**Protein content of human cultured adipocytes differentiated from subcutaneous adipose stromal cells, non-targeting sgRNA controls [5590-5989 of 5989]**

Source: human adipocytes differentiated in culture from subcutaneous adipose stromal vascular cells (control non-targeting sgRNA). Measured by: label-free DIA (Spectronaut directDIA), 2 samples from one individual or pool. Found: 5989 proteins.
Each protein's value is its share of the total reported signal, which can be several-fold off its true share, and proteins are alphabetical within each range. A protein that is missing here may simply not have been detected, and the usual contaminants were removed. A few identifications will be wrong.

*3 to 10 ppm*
ABLIM3 (Actin-binding LIM protein 3); ACBD5 (Acyl-CoA-binding domain-containing protein 5); ADCY7 (Adenylate cyclase type 7); AKAP1 (A-kinase anchor protein 1, mitochondrial); AKAP17A (A-kinase anchor protein 17A); ALDH3B1 (Aldehyde dehydrogenase family 3 member B1); APBB2 (Amyloid beta precursor protein binding family B member 2); ARL15 (ADP-ribosylation factor-like protein 15); ASAP2 (Arf-GAP with SH3 domain, ANK repeat and PH domain-containing protein 2); ATF7IP (Activating transcription factor 7-interacting protein 1); ATG13 (Autophagy-related protein 13); ATG4C (Cysteine protease ATG4C); CACNB3 (Voltage-dependent L-type calcium channel subunit beta-3); CASC3 (Protein CASC3); CCDC43 (Coiled-coil domain-containing protein 43); CCDC86 (Coiled-coil domain-containing protein 86); CCN2 (CCN family member 2); CCND1 (G1/S-specific cyclin-D1); CCNT2 (Cyclin-T2); CDC123 (Translation initiation factor eIF2 assembly protein); CEP97 (Centrosomal protein of 97 kDa).
CLK3 (Dual specificity protein kinase CLK3); CMC1 (COX assembly mitochondrial protein homolog); CMIP (C-Maf-inducing protein); CNOT7 (CCR4-NOT transcription complex subunit 7); CNTN3 (Contactin-3); COBLL1 (Cordon-bleu protein-like 1); COL21A1 (Collagen alpha-1(XXI) chain); COPS7B (COP9 signalosome complex subunit 7b); CPNE2 (Copine-2); CREBBP (Isoform of Q92793, Histone acetyltransferase); CSRP2 (Cysteine and glycine-rich protein 2); CXXC1 (CXXC-type zinc finger protein 1); DOCK9 (Dedicator of cytokinesis protein 9); DSP (Desmoplakin); DUS1L (tRNA-dihydrouridine(16/17) synthase [NAD(P)(+)]-like); EHBP1L1 (EH domain-binding protein 1-like protein 1); EIF4E3 (Eukaryotic translation initiation factor 4E type 3); ENTPD6 (Ectonucleoside triphosphate diphosphohydrolase 6); EPB41L4B/EPB41L5 (Band 4.1-like protein 4B); ERAL1 (GTPase Era, mitochondrial); ESPNL (Espin-like protein).
EVI5 (Ecotropic viral integration site 5 protein homolog); FASTKD1 (FAST kinase domain-containing protein 1, mitochondrial); FLCN (Folliculin); FMNL3 (Formin-like protein 3); FXR2 (RNA-binding protein FXR2); GATAD2B (Transcriptional repressor p66-beta); GNL2 (Nucleolar GTP-binding protein 2); GOLM1 (Golgi membrane protein 1); GPBP1 (Vasculin); GSTT2/GSTT2B (Glutathione S-transferase theta-2); GTF3C2 (General transcription factor 3C polypeptide 2); H3-3A (Histone H3.3); HABP4 (Intracellular hyaluronan-binding protein 4); HACE1 (E3 ubiquitin-protein ligase HACE1); HDGFL2 (Hepatoma-derived growth factor-related protein 2); HEATR6 (HEAT repeat-containing protein 6); HELZ2 (3'-5' exoribonuclease HELZ2); HLA-B (HLA class I histocompatibility antigen, B alpha chain); HMCES (Abasic site processing protein HMCES); HMGN1 (Non-histone chromosomal protein HMG-14); HPS3 (BLOC-2 complex member HPS3).
IFIH1 (Interferon-induced helicase C domain-containing protein 1); IFT56 (Intraflagellar transport protein 56); IGF1R (Insulin-like growth factor 1 receptor); IRAG1 (Inositol 1,4,5-triphosphate receptor associated 1); KCMF1 (E3 ubiquitin-protein ligase KCMF1); KCTD3 (BTB/POZ domain-containing protein KCTD3); KIAA0319L (Dyslexia-associated protein KIAA0319-like protein); KLHDC4 (Kelch domain-containing protein 4); KPNA2 (Importin subunit alpha-1); LRCH4 (Leucine-rich repeat and calponin homology domain-containing protein 4); LZTR1 (Leucine-zipper-like transcriptional regulator 1); MED6 (Mediator of RNA polymerase II transcription subunit 6); MICAL3 ([F-actin]-monooxygenase MICAL3); MLH1 (DNA mismatch repair protein Mlh1); MOB3A (MOB kinase activator 3A); MORC2 (ATPase MORC2); MPHOSPH8 (M-phase phosphoprotein 8); MRPL18 (Large ribosomal subunit protein uL18m); MTA1 (Metastasis-associated protein MTA1); MTFR1L (Mitochondrial fission regulator 1-like); NDST1 (Bifunctional heparan sulfate N-deacetylase/N-sulfotransferase 1).
NDUFA11 (NADH dehydrogenase [ubiquinone] 1 alpha subcomplex subunit 11); NFIB (Nuclear factor 1 B-type); NSMCE3 (Non-structural maintenance of chromosomes element 3 homolog); NSUN6 (tRNA (cytosine(72)-C(5))-methyltransferase NSUN6); NTMT1 (N-terminal Xaa-Pro-Lys N-methyltransferase 1); NWD1 (NACHT domain- and WD repeat-containing protein 1); OAS2 (2'-5'-oligoadenylate synthase 2); OBSL1 (Obscurin-like protein 1); OSBPL2 (Oxysterol-binding protein-related protein 2); PAN3 (PAN2-PAN3 deadenylation complex subunit PAN3); PANK3 (Pantothenate kinase 3); PARD3B (Partitioning defective 3 homolog B); PCNX3 (Pecanex-like protein 3); PEX11A (Peroxisomal membrane protein 11A); PFKFB2 (6-phosphofructo-2-kinase/fructose-2,6-bisphosphatase 2); PHF10 (PHD finger protein 10); PHIP (PH-interacting protein); PHKB (Phosphorylase b kinase regulatory subunit beta); PHKG1 (Phosphorylase b kinase gamma catalytic chain, skeletal muscle/heart isoform); PIKFYVE (1-phosphatidylinositol 3-phosphate 5-kinase); PKP1 (Plakophilin-1).
PLA2R1 (Secretory phospholipase A2 receptor); PLEKHG2 (Pleckstrin homology domain-containing family G member 2); PNMA1 (Paraneoplastic antigen Ma1); POLRMT (DNA-directed RNA polymerase, mitochondrial); POMT1 (Protein O-mannosyl-transferase 1); PPIL4 (Peptidyl-prolyl cis-trans isomerase-like 4); PPP1R37 (Protein phosphatase 1 regulatory subunit 37); PPP2R3C (Serine/threonine-protein phosphatase 2A regulatory subunit B'' subunit gamma); PRKD1 (Serine/threonine-protein kinase D1); PRP4K (Serine/threonine-protein kinase PRP4 homolog); PSTPIP2 (Proline-serine-threonine phosphatase-interacting protein 2); PTP4A1 (Protein tyrosine phosphatase type IVA 1); RAB1B (Ras-related protein Rab-1B); RAB3A (Ras-related protein Rab-3A); RAB7B (Ras-related protein Rab-7b); RANBP9 (Ran-binding protein 9); RAPGEF2 (Rap guanine nucleotide exchange factor 2); RBM15B (Putative RNA-binding protein 15B); RBM34 (RNA-binding protein 34); RBM7 (RNA-binding protein 7); RBSN (Rabenosyn-5).
RFC3 (Replication factor C subunit 3); RHOJ (Rho-related GTP-binding protein RhoJ); RMDN2 (Regulator of microtubule dynamics protein 2); RSF1 (Remodeling and spacing factor 1); S100A8 (Protein S100-A8); SDCCAG8 (Serologically defined colon cancer antigen 8); SERAC1 (Protein SERAC1); SERPINB7 (Serpin B7); SETD1A (Histone-lysine N-methyltransferase SETD1A); SFXN2 (Sideroflexin-2); SIKE1 (Suppressor of IKBKE 1); SLC22A23 (Solute carrier family 22 member 23); SLFN11 (Schlafen family member 11); SMDT1 (Essential MCU regulator, mitochondrial); SNUPN (Snurportin-1); SPOCK1 (Testican-1); SPON2 (Spondin-2); SPRYD3 (SPRY domain-containing protein 3); STAU2 (Double-stranded RNA-binding protein Staufen homolog 2); STON1 (Stonin-1); SYF2 (Pre-mRNA-splicing factor SYF2).
TACC2 (Transforming acidic coiled-coil-containing protein 2); TBX15 (T-box transcription factor TBX15); TDRD3 (Tudor domain-containing protein 3); TGFB2 (Transforming growth factor beta-2 proprotein); TMEM209 (Transmembrane protein 209); TMEM41B (Transmembrane protein 41B); TMEM50A (Transmembrane protein 50A); TMEM63B (Mechanosensitive cation channel TMEM63B); TMEM9 (Proton-transporting V-type ATPase complex assembly regulator TMEM9); TRAPPC2L (Trafficking protein particle complex subunit 2-like protein); TRIM13 (E3 ubiquitin-protein ligase TRIM13); TRMT1L (tRNA (guanine(27)-N(2))-dimethyltransferase); TRMT61A (tRNA (adenine(58)-N(1))-methyltransferase catalytic subunit TRMT61A); TTC17 (Tetratricopeptide repeat protein 17); TTC27 (Tetratricopeptide repeat protein 27); TTC7A (Tetratricopeptide repeat protein 7A); TTI1 (TELO2-interacting protein 1 homolog); TXNRD3 (Thioredoxin reductase 3); TYW5 (tRNA wybutosine-synthesizing protein 5); UBXN2A (UBX domain-containing protein 2A); UBXN4 (UBX domain-containing protein 4).
URGCP (Up-regulator of cell proliferation); USP30 (Ubiquitin carboxyl-terminal hydrolase 30); USP53 (Ubiquitin carboxyl-terminal hydrolase 53); VPS13B (Intermembrane lipid transfer protein VPS13B); VPS37A (Vacuolar protein sorting-associated protein 37A); WDR4 (tRNA (guanine-N(7)-)-methyltransferase non-catalytic subunit WDR4); WDR73 (Integrator complex assembly factor WDR73); ZBED1 (E3 SUMO-protein ligase ZBED1); ZFAND1 (AN1-type zinc finger protein 1); ZNF185 (Zinc finger protein 185); ZNF414 (Zinc finger protein 414).

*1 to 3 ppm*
ACER3 (Alkaline ceramidase 3); ACTR8 (Actin-related protein 8); ADGRL4 (Adhesion G protein-coupled receptor L4); AFF4 (AF4/FMR2 family member 4); AGPAT5 (1-acyl-sn-glycerol-3-phosphate acyltransferase epsilon); ANKRD52 (Serine/threonine-protein phosphatase 6 regulatory ankyrin repeat subunit C); AP1AR (AP-1 complex-associated regulatory protein); AP5B1 (AP-5 complex subunit beta-1); ARHGAP23 (Rho GTPase-activating protein 23); ARMCX6 (Protein ARMCX6); ATP8B1 (Phospholipid-transporting ATPase IC).
BLTP3A (Bridge-like lipid transfer protein family member 3A); BMERB1 (bMERB domain-containing protein 1); BOD1L1 (Biorientation of chromosomes in cell division protein 1-like 1); C3orf38 (Uncharacterized protein C3orf38); C6orf120 (UPF0669 protein C6orf120); CA12 (Carbonic anhydrase 12); CACTIN (Splicing factor Cactin); CALCOCO2 (Calcium-binding and coiled-coil domain-containing protein 2); CARD8 (Caspase recruitment domain-containing protein 8); CASP2 (Caspase-2); CBX5 (Chromobox protein homolog 5).
CCDC92 (Coiled-coil domain-containing protein 92); CD14 (Monocyte differentiation antigen CD14); CD82 (CD82 antigen); CDAN1 (Codanin-1); CDKAL1 (Threonylcarbamoyladenosine tRNA methylthiotransferase); CEP250 (Centrosome-associated protein CEP250); CERS5 (Ceramide synthase 5); CFAP97 (Cilia- and flagella-associated protein 97); CHMP5 (Charged multivesicular body protein 5); COA7 (Cytochrome c oxidase assembly factor 7); CREB3L1 (Cyclic AMP-responsive element-binding protein 3-like protein 1).
CRNKL1 (Crooked neck-like protein 1); CWC15 (Spliceosome-associated protein CWC15 homolog); CYLD (Ubiquitin carboxyl-terminal hydrolase CYLD); CYP4F12 (Cytochrome P450 4F12); DGCR8 (Microprocessor complex subunit DGCR8); DHX38 (Pre-mRNA-splicing factor ATP-dependent RNA helicase PRP16); DNAAF10 (Dynein axonemal assembly factor 10); DPH7 (Diphthine methyltransferase); DYNLT1 (Dynein light chain Tctex-type 1); EFEMP2 (EGF-containing fibulin-like extracellular matrix protein 2); EHMT2 (Histone-lysine N-methyltransferase EHMT2).
EIF1B (Eukaryotic translation initiation factor 1b); ERCC5 (DNA excision repair protein ERCC-5); EVL (Ena/VASP-like protein); FAM171A2 (Protein FAM171A2); FIP1L1 (Pre-mRNA 3'-end-processing factor FIP1); FOSL1 (Fos-related antigen 1); FRMD4A (FERM domain-containing protein 4A); FTSJ3 (pre-rRNA 2'-O-ribose RNA methyltransferase FTSJ3); GATAD2A (Transcriptional repressor p66-alpha); GPAT4 (Glycerol-3-phosphate acyltransferase 4); GRAMD2B (GRAM domain-containing protein 2B).
GTF2A2 (Transcription initiation factor IIA subunit 2); HAL (Histidine ammonia-lyase); HCFC2 (Host cell factor 2); HIGD2A (HIG1 domain family member 2A, mitochondrial); HLA-DRB1 (HLA class II histocompatibility antigen, DRB1 beta chain); HOXC6 (Homeobox protein Hox-C6); HSPA1L (Heat shock 70 kDa protein 1-like); IFNGR1 (Interferon gamma receptor 1); INO80 (Chromatin-remodeling ATPase INO80); INPP5F (Phosphatidylinositide phosphatase SAC2); INTS12 (Integrator complex subunit 12).
JUP (Junction plakoglobin); KCNK2 (Potassium channel subfamily K member 2); LIMCH1 (LIM and calponin homology domains-containing protein 1); LRWD1 (Leucine-rich repeat and WD repeat-containing protein 1); MALT1 (Mucosa-associated lymphoid tissue lymphoma translocation protein 1); MAP4K3 (Mitogen-activated protein kinase kinase kinase kinase 3); MAP7 (Ensconsin); MARK3 (MAP/microtubule affinity-regulating kinase 3); MAST4 (Microtubule-associated serine/threonine-protein kinase 4); MBD3 (Methyl-CpG-binding domain protein 3); MBP (Myelin basic protein).
MED29 (Mediator of RNA polymerase II transcription subunit 29); MICALL2 (MICAL-like protein 2); MIGA2 (Mitoguardin 2); MKRN1 (E3 ubiquitin-protein ligase makorin-1); MRPS21 (Small ribosomal subunit protein bS21m); MTMR4 (Phosphatidylinositol-3,5-bisphosphate 3-phosphatase MTMR4); MYCBP (c-Myc-binding protein); MYO10 (Unconventional myosin-X); NAA16 (N-alpha-acetyltransferase 16, NatA auxiliary subunit); NBEAL2 (Neurobeachin-like protein 2); NEMP1 (Nuclear envelope integral membrane protein 1).
NFX1 (Transcriptional repressor NF-X1); NGDN (Neuroguidin); NMES1 (Normal mucosa of esophagus-specific gene 1 protein); NOL6 (Nucleolar protein 6); NOL7 (U3 small nucleolar RNA-associated protein NOL7); NPHP3 (Nephrocystin-3); NVL (Nuclear valosin-containing protein-like); PAFAH2 (Platelet-activating factor acetylhydrolase 2, cytoplasmic); PAK4 (Serine/threonine-protein kinase PAK 4); PARP12 (Protein mono-ADP-ribosyltransferase PARP12); PAWR (PRKC apoptosis WT1 regulator protein).
PHF3 (PHD finger protein 3); PJA2 (E3 ubiquitin-protein ligase Praja-2); PLA2G2A (Phospholipase A2, membrane associated); POLR1D (DNA-directed RNA polymerases I and III subunit RPAC2); POLR1G (DNA-directed RNA polymerase I subunit RPA34); POLR3B (DNA-directed RNA polymerase III subunit RPC2); PPARG (Peroxisome proliferator-activated receptor gamma); PRPF18 (Pre-mRNA-splicing factor 18); PRPS2 (Ribose-phosphate pyrophosphokinase 2); PSMG4 (Proteasome assembly chaperone 4); PTTG1IP (Pituitary tumor-transforming gene 1 protein-interacting protein).
PYURF (Protein preY, mitochondrial); RABL2B (Rab-like protein 2B); RASGRF2 (Ras-specific guanine nucleotide-releasing factor 2); RAVER2 (Ribonucleoprotein PTB-binding 2); RBM45 (RNA-binding protein 45); RCBTB2 (RCC1 and BTB domain-containing protein 2); REXO4 (RNA exonuclease 4); RIN1 (Ras and Rab interactor 1); RIPK3 (Receptor-interacting serine/threonine-protein kinase 3); RNPC3 (RNA-binding region-containing protein 3); RPAP2 (Putative RNA polymerase II subunit B1 CTD phosphatase RPAP2).
RPS24 (Small ribosomal subunit protein eS24); RRP8 (Ribosomal RNA-processing protein 8); S100A9 (Protein S100-A9); SAMD9 (Sterile alpha motif domain-containing protein 9); SDR16C5 (Epidermal retinol dehydrogenase 2); SEPSECS (O-phosphoseryl-tRNA(Sec) selenium transferase); SERPINI1 (Neuroserpin); SIPA1L1 (Signal-induced proliferation-associated 1-like protein 1); SMC2 (Structural maintenance of chromosomes protein 2); SMC5 (Structural maintenance of chromosomes protein 5); SMYD2 (N-lysine methyltransferase SMYD2).
SREK1 (Splicing regulatory glutamine/lysine-rich protein 1); STK17A (Serine/threonine-protein kinase 17A); TENM3 (Teneurin-3); TEX2 (Testis-expressed protein 2); TFCP2 (Alpha-globin transcription factor CP2); TFEB (Transcription factor EB); THAP12 (52 kDa repressor of the inhibitor of the protein kinase); TLE3 (Transducin-like enhancer protein 3); TMEM208 (Transmembrane protein 208); TRMT10A (tRNA methyltransferase 10 homolog A); TTC5 (Tetratricopeptide repeat protein 5).
UBAP2 (Ubiquitin-associated protein 2); UTP3 (Something about silencing protein 10); VDR (Vitamin D3 receptor); VPS54 (Vacuolar protein sorting-associated protein 54); WDSUB1 (WD repeat, SAM and U-box domain-containing protein 1); WRNIP1 (ATPase WRNIP1); XRCC1 (DNA repair protein XRCC1); ZC3H13 (Zinc finger CCCH domain-containing protein 13); ZCCHC3 (Zinc finger CCHC domain-containing protein 3); ZDHHC20 (Palmitoyltransferase ZDHHC20); ZFHX4 (Zinc finger homeobox protein 4).
ZFY/ZFX (Zinc finger Y-chromosomal protein); ZHX1 (Zinc fingers and homeoboxes protein 1); ZMAT3 (Zinc finger matrin-type protein 3); ZMYM2 (Zinc finger MYM-type protein 2); ZMYM3 (Zinc finger MYM-type protein 3); ZNF316 (Zinc finger protein 316); ZNF451 (E3 SUMO-protein ligase ZNF451); ZNF629 (Zinc finger protein 629); ZSCAN12 (Zinc finger and SCAN domain-containing protein 12).

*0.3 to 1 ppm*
BORCS8 (BLOC-1-related complex subunit 8); CCDC186 (Coiled-coil domain-containing protein 186); CHD3 (Chromodomain-helicase-DNA-binding protein 3); CIZ1 (Cip1-interacting zinc finger protein); COX17 (Cytochrome c oxidase copper chaperone); CRISPLD2 (Cysteine-rich secretory protein LCCL domain-containing 2); DIDO1 (Death-inducer obliterator 1); DNAJC30 (DnaJ homolog subfamily C member 30, mitochondrial); DROSHA (Ribonuclease 3); ELOA (Elongin-A); ESF1 (ESF1 homolog); FAM13A (Protein FAM13A); FRAS1 (Extracellular matrix organizing protein FRAS1).
GPR180 (Integral membrane protein GPR180); H2AC20/H2AC18 (Histone H2A type 2-C); IQGAP2 (Ras GTPase-activating-like protein IQGAP2); IVL (Involucrin); KIF13B (Kinesin-like protein KIF13B); KIN (DNA/RNA-binding protein KIN17); LGALS7 (Galectin-7); LPXN (Leupaxin); LRRC14 (Leucine-rich repeat-containing protein 14); MACO1 (Macoilin); MTHFD2 (Bifunctional methylenetetrahydrofolate dehydrogenase/cyclohydrolase, mitochondrial); NAAA (N-acylethanolamine-hydrolyzing acid amidase); NOVA1 (RNA-binding protein Nova-1).
OARD1 (ADP-ribose glycohydrolase OARD1); PEX2 (Peroxisome biogenesis factor 2); RFC2 (Replication factor C subunit 2); SH3BP2 (SH3 domain-binding protein 2); SHARPIN (Sharpin); SMARCAL1 (SWI/SNF-related matrix-associated actin-dependent regulator of chromatin subfamily A-like protein 1); SMCR8 (Guanine nucleotide exchange protein SMCR8); SMUG1 (Single-strand selective monofunctional uracil DNA glycosylase); SMURF1 (E3 ubiquitin-protein ligase SMURF1); SMURF2 (E3 ubiquitin-protein ligase SMURF2); SRP19 (Signal recognition particle 19 kDa protein); SYNE2 (Nesprin-2); TBC1D2 (TBC1 domain family member 2A).
TRAF7 (E3 ubiquitin-protein ligase TRAF7); TRIAP1 (TP53-regulated inhibitor of apoptosis 1); TRPM7 (Transient receptor potential cation channel subfamily M member 7); ZBTB14 (Zinc finger and BTB domain-containing protein 14); ZGPAT (Zinc finger CCCH-type with G patch domain-containing protein).

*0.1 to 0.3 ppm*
CDK14 (Cyclin-dependent kinase 14); DCHS2 (Protocadherin-23); GAS7 (Growth arrest-specific protein 7); LYRM7 (Complex III assembly factor LYRM7); MED13 (Mediator of RNA polymerase II transcription subunit 13); NR2F1/NR2F2 (COUP transcription factor 1); PKNOX1 (Homeobox protein PKNOX1); PNISR (Arginine/serine-rich protein PNISR); RBFA (Putative ribosome-binding factor A, mitochondrial); USP11 (Ubiquitin carboxyl-terminal hydrolase 11).

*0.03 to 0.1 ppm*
NECTIN1 (Nectin-1).

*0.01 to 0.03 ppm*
CCDC82 (Coiled-coil domain-containing protein 82); MAX (Protein max).

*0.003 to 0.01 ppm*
CYP4F22 (Ultra-long-chain fatty acid omega-hydroxylase).